LOC100819556, ADP/ATP translocase, Glycine max [I1KTM3]

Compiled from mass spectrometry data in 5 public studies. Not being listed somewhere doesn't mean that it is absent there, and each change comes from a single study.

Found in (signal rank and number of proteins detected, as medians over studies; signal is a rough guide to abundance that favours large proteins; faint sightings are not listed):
- alternative protein food — no. 350 of 4300 (1 study)
- leaf — no. 900 of 7200 (1 study)
- root — no. 880 of 5500 (1 study)
- radicle — no. 970 of 3100 (1 study)
- seed — no. 1100 of 3500 (1 study)